# GLO1 (Lactoylglutathione lyase) in Sus scrofa [I3LDM7]

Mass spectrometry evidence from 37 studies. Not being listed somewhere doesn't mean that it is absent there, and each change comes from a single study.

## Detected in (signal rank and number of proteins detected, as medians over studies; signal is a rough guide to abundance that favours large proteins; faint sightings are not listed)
fermented sausage (Sus scrofa with Lactococcus lactis): #63 of 1900 (1 study)
lung: #190 of 2800 (2 studies, 70 to 310)
cerebral cortex: #250 of 4600 (1 study)
skeletal muscle: #160 of 1900 (2 studies, 110 to 210)
left atrium: #290 of 5200 (1 study)
left ventricle: #290 of 5000 (1 study)
stomach fundus: #200 of 2400 (1 study)
right ventricle: #310 of 5000 (1 study)
liver: #270 of 3700 (2 studies, 250 to 290)
lung: #290 of 4200 (2 studies, 250 to 340)
right atrium: #330 of 5200 (1 study)
pancreas: #380 of 6500 (2 studies, 320 to 440)
caudate nucleus: #360 of 5100 (1 study)
longissimus dorsi muscle: #470 of 5100 (1 study)
duodenum: #400 of 3500 (1 study)
stomach pylorus: #380 of 3000 (1 study)
lung lower lobe: #400 of 3200 (1 study)
skeletal muscle: #210 of 780 (1 study)
lung upper lobe: #420 of 2900 (1 study)
pancreatic ductal organoids: #810 of 8300 (1 study)
heart left ventricle: #340 of 1300 (1 study)
airway leukocytes: #460 of 2400 (1 study)
sperm: #360 of 1500 (2 studies, 270 to 450)
oocytes: #400 of 1700 (1 study)
proximal colon: #600 of 3500 (1 study)
peripheral blood mononuclear cells: #580 of 2800 (1 study)
IPEC-J2 cells: #510 of 2000 (1 study)
kidney: #700 of 3300 (1 study)
articular cartilage: #280 of 520 (1 study)
sperm: #520 of 1700 (1 study)
heart: #630 of 2400 (1 study)
artery: #620 of 2100 (1 study)
pituitary gland: #1100 of 6400 (1 study)
IPEC-J2 cells (Sus scrofa with Salmonella enterica): #630 of 2100 (1 study)
blood plasma: #470 of 1000 (1 study)
heart: #560 of 1400 (1 study)
breast: #760 of 2200 (1 study)
jejunum: #1000 of 3500 (1 study)
vocal fold: #860 of 1600 (1 study)
endometrium: #1600 of 5100 (1 study)
granulosa cells: #1600 of 3700 (2 studies, 1100 to 2000)
cecum: #1700 of 3500 (1 study)
ileum: #1800 of 3300 (1 study)
anterior pituitary cells: #2700 of 6400 (1 study)
distal colon: #1900 of 3200 (1 study)

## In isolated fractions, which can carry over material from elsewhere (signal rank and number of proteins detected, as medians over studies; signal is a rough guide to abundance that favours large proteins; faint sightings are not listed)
kidney, cytosol: #150 of 1600 (1 study)
liver, cytosol: #230 of 1300 (1 study)
liver, microsomes: #340 of 1800 (1 study)

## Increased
6 months vs 0 months old, large-body Lijiang pigs [longissimus dorsi muscle of large-body Lijiang pigs]: 3.8x (n=3)
6 months vs 0 months old, small-body Lijiang pigs [longissimus dorsi muscle of small-body Lijiang pigs]: 4x (n=3)

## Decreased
Duchenne muscular dystrophy model (DMD exon 52 deletion) vs wild type [skeletal muscle (tibialis cranialis) of 3.5-month-old pigs]: 2.4x (n=3)